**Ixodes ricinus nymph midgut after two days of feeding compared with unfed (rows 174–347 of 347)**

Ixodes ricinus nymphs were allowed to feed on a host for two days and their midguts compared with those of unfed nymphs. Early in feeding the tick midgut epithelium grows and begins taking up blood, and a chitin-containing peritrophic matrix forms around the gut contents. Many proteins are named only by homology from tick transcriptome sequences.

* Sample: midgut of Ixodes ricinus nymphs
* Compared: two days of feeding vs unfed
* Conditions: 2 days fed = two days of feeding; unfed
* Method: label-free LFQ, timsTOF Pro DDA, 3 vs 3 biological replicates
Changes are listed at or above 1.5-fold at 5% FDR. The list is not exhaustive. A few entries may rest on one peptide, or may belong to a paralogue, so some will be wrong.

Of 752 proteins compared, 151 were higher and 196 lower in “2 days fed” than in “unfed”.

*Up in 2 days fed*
Glutathione peroxidase (B6V3B5): 2.7×, 3/3 agree, q=0.003; putative glycine cleavage system h protein lipoate-binding SAMPLES: mean_LFQ_UF_n-19, mean_LFQ_2D_n-20, mean_LFQ_FF_n-20, mean_LFQ_14AD_n-19, mean_LFQ_4wAD_n-18 (seqSigP-736507): 2.6×, 3/3 agree, q=0.001; Beta-hexosaminidase (V5H217): 2.6×, 3/3 agree, q=0.02; putative epidermal growth factor receptor kinase substrate SAMPLES: mean_LFQ_UF_n-18, mean_LFQ_2D_n-19, mean_LFQ_FF_n-19 (Irseq_1009453): 2.6×, 3/3 agree, q=0.004; putative 60s ribosomal protein l14 (JAP73985.1): 2.6×, 3/3 agree, q=0.03; Isocitrate dehydrogenase (A0A0K8RE08): 2.5×, 2/2 agree, q=0.008; Elongation factor 1-alpha (A0A0K8RID7): 2.5×, 3/3 agree, q=0.03; putative calponin (JAP70772.1): 2.5×, 3/3 agree, q=0.01; putative leucine-rich repeat-containing protein 59 - probable fragment SAMPLES: mean_LFQ_UF_n-18, mean_LFQ_2D_n-20, mean_LFQ_FF_n-18 (Irseq_488272): 2.5×, 3/3 agree, q=0.01; putative heat shock 70 kda protein 5 SAMPLES: mean_LFQ_UF_n-22, mean_LFQ_2D_n-23, mean_LFQ_FF_n-23, mean_LFQ_14AD_n-23, mean_LFQ_4wAD_n-22 (Irseq_680289): 2.5×, 3/3 agree, q=0.004; putative ras gtpase-activating protein-binding protein 2-like isoform x3 (JAP69727.1): 2.4×, 3/3 agree, q=0.004; Putative farnesoic acid o-methyltransferase (A0A090XAT2): 2.4×, 3/3 agree, q=0.001; putative eukaryotic translation initiation factor 3 subunit d SAMPLES: mean_LFQ_UF_n-18, mean_LFQ_2D_n-20, mean_LFQ_FF_n-19 (Irseq_915906): 2.4×, 3/3 agree, q=0.009; putative thiol-disulfide isomerase and thioredoxin, partial (JAP73077.1): 2.3×, 3/3 agree, q=0.01; Putative polyc-binding hnrnp-k protein hrb57a/hnrnp (V5GWH6): 2.3×, 3/3 agree, q=0.02; Putative cytochrome c (A0A0K8RCH0): 2.3×, 3/3 agree, q=0.002; V-type proton ATPase subunit G (A0A0K8RDX3): 2.3×, 3/3 agree, q=0.01; putative fatty acid-binding protein fabp (JAP73974.1): 2.3×, 3/3 agree, q=0.008; putative cytochrome c oxidase subunit vib isoform 1 SAMPLES: mean_LFQ_UF_n-21, mean_LFQ_2D_n-22, mean_LFQ_FF_n-20 (Irseq_1007118): 2.2×, 3/3 agree, q=0.01.
Putative heat shock protein (A0A0K8RE86): 2.2×, 3/3 agree, q=0.008; putative major intrinsic protein - signalP detected - 5 predicted membrane helices SAMPLES: mean_LFQ_UF_n-18, mean_LFQ_2D_n-19, mean_LFQ_FF_n-18 (seqSigP-640359): 2.2×, 3/3 agree, q=0.02; Putative cytochrome c oxidase subunit vib isoform 1 (V5II49): 2.2×, 2/2 agree, q=0.04; Putative myosin essential light chain ef-hand protein superfamily (A0A0K8R3E7): 2.2×, 3/3 agree, q=0.04; Putative transcription factor s-ii (A0A131XW33): 2.1×, 3/3 agree, q=0.01; putative ubiquinone oxidoreductase ndufa2/b8 subunit (JAP71858.1): 2.1×, 3/3 agree, q=0.03; Putative furin-like protease 2 (V5HQ03): 2.1×, 3/3 agree, q=0.02; putative ribosomal protein l22 (JAP74001.1): 2.1×, 3/3 agree, q=0.04; putative ribose-phosphate pyrophosphokinase SAMPLES: mean_LFQ_UF_n-18, mean_LFQ_2D_n-19, mean_LFQ_FF_n-20, mean_LFQ_14AD_n-19, mean_LFQ_4wAD_n-19 (Irseq_1239737): 2.1×, 3/3 agree, q=0.05; Moesin/ezrin/radixin homolog 1 (A0A090XC63): 2.1×, 3/3 agree, q=0.01; hypothetical protein (JAP75415.1): 2×, 3/3 agree, q=0.01; putative succinate dehydrogenase SAMPLES: mean_LFQ_UF_n-18, mean_LFQ_2D_n-19, mean_LFQ_FF_n-19, mean_LFQ_14AD_n-17, mean_LFQ_4wAD_n-17 (seqSigP-793293): 2×, 3/3 agree, q=0.04; Irseq_778231: 2×, 3/3 agree, q=0.004; putative ribosome-binding protein 1 (JAP73565.1): 2×, 3/3 agree, q=0.02; cobW domain-containing protein (V5HBF4): 2×, 3/3 agree, q=0.02; putative inactive selenide - probable fragment SAMPLES: mean_LFQ_UF_n-18, mean_LFQ_2D_n-20, mean_LFQ_FF_n-20, mean_LFQ_14AD_n-19, mean_LFQ_4wAD_n-19 (Irseq_976160): 2×, 3/3 agree, q=0.01; 60S acidic ribosomal protein P2 (A0A0K8RE06): 2×, 3/3 agree, q=0.01; NADH dehydrogenase (A0A0K8R368): 2×, 3/3 agree, q=0.02; ATP synthase F1 subunit epsilon (V5IFB4): 2×, 3/3 agree, q=0.02.
Putative elongation factor 1-beta (A0A131XUJ4): 2×, 3/3 agree, q=0.005; Irseq_770115: 2×, 3/3 agree, q=0.008; putative vesicle coat protein clathrin light chain (JAP70350.1): 2×, 3/3 agree, q=0.05; putative molecular chaperone prefoldin subunit 2 (JAP73546.1): 1.9×, 3/3 agree, q=0.05; ATP synthase-coupling factor 6, mitochondrial (V5HNM3): 1.9×, 3/3 agree, q=0.03; putative vesicle coat complex copii SAMPLES: mean_LFQ_UF_n-18, mean_LFQ_2D_n-19, mean_LFQ_FF_n-18 (Irseq_897267): 1.9×, 3/3 agree, q=0.02; putative mitochondrial import inner membrane translocase SAMPLES: mean_LFQ_UF_n-19, mean_LFQ_2D_n-20, mean_LFQ_FF_n-18 (Irseq_780799): 1.9×, 3/3 agree, q=0.03; Heat shock protein 83 (A0A0K8R8N9): 1.9×, 3/3 agree, q=0.04; putative ribosomal protein l27a (JAP73992.1): 1.9×, 3/3 agree, q=0.02; putative ribosomal protein l8 SAMPLES: mean_LFQ_UF_n-22, mean_LFQ_2D_n-24, mean_LFQ_FF_n-20, mean_LFQ_14AD_n-16, mean_LFQ_4wAD_n-17 (Irseq_1021504): 1.9×, 3/3 agree, q=0.01; putative cathepsin d SAMPLES: mean_LFQ_UF_n-19, mean_LFQ_2D_n-20, mean_LFQ_FF_n-20, mean_LFQ_14AD_n-20, mean_LFQ_4wAD_n-21 (Irseq_1056490): 1.8×, 3/3 agree, q=0.01; putative trna-binding protein (JAP74897.1): 1.8×, 3/3 agree, q=0.01; putative 60s ribosomal protein l10a (JAP70356.1): 1.8×, 3/3 agree, q=0.03; Putative mitochondrial/chloroplast ribosomal protein l12 (A0A0K8RQI7): 1.8×, 3/3 agree, q=0.05; Putative translation elongation factor 2 (A0A131XQ15): 1.8×, 3/3 agree, q=0.04; Putative thioredoxin-like protein (A0A0K8RNS1): 1.8×, 3/3 agree, q=0.03; putative cytochrome b5 domain-containing protein - signalP detected SAMPLES: mean_LFQ_UF_n-19, mean_LFQ_2D_n-20, mean_LFQ_FF_n-19 (Irseq_927868): 1.7×, 3/3 agree, q=0.04; Putative clathrin assembly protein (V5HNL4): 1.7×, 3/3 agree, q=0.03; Putative amino acid transporter (A0A0K8R390): 1.7×, 3/3 agree, q=0.04.
putative glyoxylate/hydroxypyruvate reduct (JAP73118.1): 1.7×, 3/3 agree, q=0.04; putative ubiquinone oxidoreductase ndufa7/b14.5a subunit (JAP73139.1): 1.7×, 3/3 agree, q=0.05; Putative biotinidase and vanin (A0A147BSS4): 1.7×, 3/3 agree, q=0.03; putative cytochrome c oxidase subunit vb SAMPLES: mean_LFQ_UF_n-22, mean_LFQ_2D_n-23, mean_LFQ_FF_n-20 (Irseq_1216273): 1.7×, 3/3 agree, q=0.03; 10 kDa heat shock protein, mitochondrial (V5HMV9): 1.6×, 3/3 agree, q=0.03; 60S ribosomal protein L18 (V5HXA8): 1.6×, 3/3 agree, q=0.03; F-actin-capping protein subunit beta (A0A147BUX4): 1.6×, 3/3 agree, q=0.05; Thioredoxin domain-containing protein 17 (A0A0K8RBJ4): 1.5×, 3/3 agree, q=0.05.

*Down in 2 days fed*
Putative ubiquitin-conjugating enzyme e2 (A0A0K8RBW6): 2.6×, 3/3 agree, q=0.01; putative protein - signalP detected SAMPLES: mean_LFQ_UF_n-19, mean_LFQ_2D_n-18 (seqSigP-679460): 2.6×, 3/3 agree, q=0.004; Putative rna-binding protein musashi/mrna cleavage and polyadenylation factor i complex (V5IF11): 2.5×, 3/3 agree, q=0.001; putative fructose-16-bisphosphatase (JAP72435.1): 2.5×, 3/3 agree, q=0.002; Putative heteroproteinous nuclear ribonucleoprotein u-like 1 (V5I066): 2.5×, 3/3 agree, q=0.004; Putative actin-binding cytoskeleton protein filamin (A0A6B0VGE8): 2.5×, 3/3 agree, q=0.002; putative prohibitin (JAP72638.1): 2.5×, 3/3 agree, q=0.004; putative alpha-catenin - probable fragment SAMPLES: mean_LFQ_UF_n-20, mean_LFQ_2D_n-19, mean_LFQ_FF_n-19, mean_LFQ_14AD_n-18, mean_LFQ_4wAD_n-19 (Irseq_944464): 2.5×, 3/3 agree, q=0.004; putative hydroxysteroid dehydrogenase-like protein 2 (JAP69271.1): 2.4×, 3/3 agree, q=0.003; putative creatine kinase, partial (JAP73006.1): 2.4×, 3/3 agree, q=0.009.
Histone H2B (V5I1T0): 2.4×, 3/3 agree, q=0.003; Putative plasminogen activator inhibitor 1 rna-binding protein (A0A6B0VC84): 2.4×, 3/3 agree, q=0.05; seqSigP-699861: 2.4×, 3/3 agree, q=0.008; Putative intracellular cholesterol transport (V5I484): 2.4×, 3/3 agree, q=0.05; putative aminomethyl transferase SAMPLES: mean_LFQ_UF_n-21, mean_LFQ_2D_n-20, mean_LFQ_FF_n-21, mean_LFQ_14AD_n-19, mean_LFQ_4wAD_n-18 (Irseq_955531): 2.4×, 3/3 agree, q=0.003; Complex III subunit VII (A0A0K8RNJ8): 2.3×, 3/3 agree, q=0.005; putative transketolase SAMPLES: mean_LFQ_UF_n-21, mean_LFQ_2D_n-20, mean_LFQ_FF_n-22, mean_LFQ_14AD_n-21, mean_LFQ_4wAD_n-22 (Irseq_748685): 2.3×, 3/3 agree, q=0.007; Putative formyltetrahydrofolate dehydrogenase (A0A147BL70): 2.3×, 3/3 agree, q=0.03; Putative beta-spectrin (V5HC54): 2.2×, 3/3 agree, q=0.002; putative l-idonate 5-dehydrogenase SAMPLES: mean_LFQ_UF_n-19, mean_LFQ_2D_n-18, mean_LFQ_FF_n-20, mean_LFQ_14AD_n-19, mean_LFQ_4wAD_n-19 (Irseq_999511): 2.2×, 3/3 agree, q=0.01.
Putative zinc-binding protein of the histidine triad hit family (A0A0K8R5P4): 2.2×, 3/3 agree, q=0.01; putative neurexin iii-alpha, partial (JAP72458.1): 2.2×, 3/3 agree, q=0.04; Peptidyl-prolyl cis-trans isomerase (V5IHW2): 2.2×, 3/3 agree, q=0.01; putative electron transfer flavoprotein SAMPLES: mean_LFQ_UF_n-19, mean_LFQ_2D_n-18, mean_LFQ_FF_n-19, mean_LFQ_14AD_n-19, mean_LFQ_4wAD_n-19 (Irseq_671632): 2.2×, 2/2 agree, q=0.04; putative transcription factor a mitochondrial, partial (JAP75484.1): 2.1×, 2/2 agree, q=0.03; Putative death-associated protein 1 (V5HKX7): 2.1×, 3/3 agree, q=0.04; Glyceraldehyde-3-phosphate dehydrogenase (GAPDH): 2.1×, 3/3 agree, q=0.01; Irseq_773837: 2×, 3/3 agree, q=0.02; putative aldehyde dehydrogenase, partial (JAP71861.1): 2×, 3/3 agree, q=0.02; Electron transfer flavoprotein subunit beta (A0A0K8R783): 2×, 3/3 agree, q=0.02.
putative high mobility group protein b1 SAMPLES: mean_LFQ_UF_n-18, mean_LFQ_2D_n-17, mean_LFQ_4wAD_n-17 (Irseq_659350): 2×, 3/3 agree, q=0.02; putative titin - 10 OH-glycosylation sites SAMPLES: mean_LFQ_UF_n-20, mean_LFQ_2D_n-19, mean_LFQ_FF_n-21, mean_LFQ_4wAD_n-18 (Irseq_851368): 2×, 3/3 agree, q=0.02; Putative histone h1 (A0A0K8RAB8): 2×, 3/3 agree, q=0.004; Glutamate dehydrogenase (NAD(P)(+)) (A0A0K8RHR0): 2×, 3/3 agree, q=0.05; Ribonucloprotein (A0A0K8RLH7): 2×, 3/3 agree, q=0.009; putative glutathione s-transferase ixodes ricinus SAMPLES: mean_LFQ_UF_n-21, mean_LFQ_2D_n-19, mean_LFQ_FF_n-21, mean_LFQ_14AD_n-22, mean_LFQ_4wAD_n-22 (Irseq_1045080): 1.9×, 3/3 agree, q=0.007; Putative ciboulot (A0A0K8RIY6): 1.9×, 3/3 agree, q=0.02; putative nucleic acid-binding protein (JAP72537.1): 1.9×, 3/3 agree, q=0.03; MICOS complex subunit (A0A0K8R833): 1.9×, 3/3 agree, q=0.03; putative s-adenosylcysteine hydrolase (JAP72905.1): 1.9×, 3/3 agree, q=0.01.
putative carbonyl reductase SAMPLES: mean_LFQ_UF_n-19, mean_LFQ_2D_n-18, mean_LFQ_FF_n-18, mean_LFQ_14AD_n-18, mean_LFQ_4wAD_n-19 (Irseq_697773): 1.9×, 3/3 agree, q=0.03; ATP synthase subunit e, mitochondrial (V5H1M0): 1.9×, 3/3 agree, q=0.02; putative muscle-specific protein (JAB79015.1): 1.9×, 3/3 agree, q=0.02; Putative cellular response to hypoxia (V5H035): 1.9×, 3/3 agree, q=0.02; Putative hu li tai shao (V5GZD5): 1.8×, 3/3 agree, q=0.01; putative actin depolymerizing factor (JAP74035.1): 1.8×, 3/3 agree, q=0.05; Putative macrophage migration inhibitory factor (A0A0K8RC31): 1.8×, 3/3 agree, q=0.01; putative aminopeptidase SAMPLES: mean_LFQ_UF_n-21, mean_LFQ_2D_n-21, mean_LFQ_FF_n-22, mean_LFQ_14AD_n-23, mean_LFQ_4wAD_n-23 (Irseq_1238865): 1.8×, 3/3 agree, q=0.02; putative pyruvate kinase (JAP71864.1): 1.8×, 2/2 agree, q=0.04; putative talin, partial (JAP72574.1): 1.8×, 3/3 agree, q=0.03.
Putative 16 kDa thioredoxion (A0A0K8RA69): 1.7×, 3/3 agree, q=0.04; Ribose-5-phosphate isomerase (A0A147BUC1): 1.7×, 3/3 agree, q=0.03; Possible Anaplasma contaminant SAMPLES: mean_LFQ_UF_n-23, mean_LFQ_2D_n-22, mean_LFQ_FF_n-20, mean_LFQ_14AD_n-17, mean_LFQ_4wAD_n-19 (Irseq_688636): 1.7×, 3/3 agree, q=0.04; hypothetical protein (JAP70032.1): 1.7×, 3/3 agree, q=0.03; Putative neurofilament heavy polypeptide (V5HNV8): 1.7×, 3/3 agree, q=0.03; putative aconitate hydratase SAMPLES: mean_LFQ_UF_n-21, mean_LFQ_2D_n-21, mean_LFQ_FF_n-21, mean_LFQ_14AD_n-19, mean_LFQ_4wAD_n-20 (Irseq_995301): 1.6×, 3/3 agree, q=0.04; putative glutamate-trna ligase SAMPLES: mean_LFQ_UF_n-18, mean_LFQ_2D_n-17, mean_LFQ_FF_n-18 (Irseq_740791): 1.6×, 3/3 agree, q=0.05; putative malate dehydrogenase (JAP72773.1): 1.6×, 3/3 agree, q=0.03; putative aldh family 1and 2 SAMPLES: mean_LFQ_UF_n-23, mean_LFQ_2D_n-23, mean_LFQ_FF_n-26, mean_LFQ_14AD_n-26, mean_LFQ_4wAD_n-26 (Irseq_1039410): 1.6×, 3/3 agree, q=0.02; putative phosphoribosylamidoimidazole-succinocarboxamide synthase (JAP71283.1): 1.6×, 3/3 agree, q=0.01.
RNA helicase (A0A0K8RLN8): 1.6×, 3/3 agree, q=0.04; putative aicar transformylase/imp cyclohydrolase/methylglyoxal synthase (JAB83216.1): 1.5×, 3/3 agree, q=0.02.

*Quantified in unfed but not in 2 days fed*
putative nucleolar protein 58 SAMPLES: mean_LFQ_UF_n-18 (Irseq_1170397): 3/3 replicates; putative secreted protein, partial (JAP73942.1): 3/3 replicates; putative aspartate aminotransferase/glutamic oxaloacetic transaminase aat2/got1 SAMPLES: mean_LFQ_UF_n-18, mean_LFQ_FF_n-19, mean_LFQ_4wAD_n-18 (Irseq_995874): 3/3 replicates; putative formimidoyltransferase-cyclodeaminase (JAP69194.1): 3/3 replicates; putative acyl-coa synthetase SAMPLES: mean_LFQ_UF_n-18 (Irseq_1056876): 3/3 replicates; putative 20s proteasome SAMPLES: mean_LFQ_UF_n-18, mean_LFQ_FF_n-18 (Irseq_1194552): 3/3 replicates; putative translation factor (JAP71882.1): 3/3 replicates; putative ribosome bioproteinis protein SAMPLES: mean_LFQ_UF_n-18 (Irseq_702340): 3/3 replicates; Putative chymotrypsin-elastase inhibitor ixodidin (A0A147BQC3): 3/3 replicates; putative receptor accessory protein 5 (JAB69281.1): 3/3 replicates; Glutamate synthase (NADPH) (V5HIY1): 3/3 replicates; putative acyl-coa synthetase - signalP detected SAMPLES: mean_LFQ_UF_n-18, mean_LFQ_FF_n-19, mean_LFQ_14AD_n-16 (Irseq_630624): 3/3 replicates.
Putative heat shock-related protein (A0A6B0V618): 3/3 replicates; Putative cuticle protein (A0A0K8RH49): 3/3 replicates; Putative gamma-butyrobetaine2-oxoglutarate dioxygenase (V5HDN5): 3/3 replicates; putative protein SAMPLES: mean_LFQ_UF_n-18 (Irseq_836904): 3/3 replicates; putative secreted and surface protein, partial (JAP75309.1): 3/3 replicates; Putative transformation upregulated nuclear protein (A0A147BW54): 3/3 replicates; putative misexpression suppressor of ksr (JAP71179.1): 3/3 replicates; Putative secreted protein (A0A090XAZ0): 3/3 replicates; Putative conserved secreted protein (V5I1C9): 3/3 replicates; Conserved hypothetical protein SAMPLES: mean_LFQ_UF_n-17 (Irseq_1018530): 3/3 replicates; putative glycine/serine hydroxymethyltransferase (JAP72861.1): 3/3 replicates; hypothetical protein (JAP71480.1): 3/3 replicates.
Hipothetical protein (A0A0K8R8L2): 3/3 replicates; putative ubiquinone oxidoreductase SAMPLES: mean_LFQ_UF_n-17, mean_LFQ_FF_n-18, mean_LFQ_4wAD_n-17 (Irseq_664755): 3/3 replicates; Uncharacterized protein (V5I3D7): 3/3 replicates; Pre-mRNA-processing factor 19 (V5HY89): 3/3 replicates; Putative cell adhesion molecule (A0A090XDS0): 3/3 replicates; Carboxylic ester hydrolase (A0A131Y139): 3/3 replicates; Tetraspanin (V5H9A5): 3/3 replicates; Putative chitin binding peritrophin-a domain protein (V5GHJ0): 3/3 replicates; putative neural cell adhesion molecule l1 SAMPLES: mean_LFQ_UF_n-17 (Irseq_949416): 3/3 replicates; putative flotillin (JAP73066.1): 3/3 replicates; putative 15-hydroxyprostaglandin dehydrogenase (JAP73045.1): 3/3 replicates; Putative host cell transcription factor hcfc1 (A0A090XDF6): 3/3 replicates.
putative splicing factor 3b - 19 OH-glycosylation sites - 19 NetOglyc sites SAMPLES: mean_LFQ_UF_n-17 (Irseq_757514): 3/3 replicates; putative 20s proteasome regulatory subunit alpha type (JAP72005.1): 3/3 replicates; 5'-3' exoribonuclease (V5HYK4): 3/3 replicates; Putative conserved secreted protein (A0A6B0USY6): 3/3 replicates; Putative transcription coactivator (A0A6B0VES9): 3/3 replicates; Putative heat shock protein (A0A090XAJ8): 3/3 replicates; Putative trna selenocysteine 1 associated protein 1 (V5HEN0): 3/3 replicates; Putative single-stranded dna-binding protein mitochondrial (A0A6B0UQ26): 3/3 replicates; putative ferredoxin/adrenodoxin reductase, partial (JAP71271.1): 3/3 replicates; putative transglutaminase/protease-like protein, partial (JAP75186.1): 3/3 replicates; Putative prohibitin-related membrane protease subunit (A0A0K8RNW4): 3/3 replicates.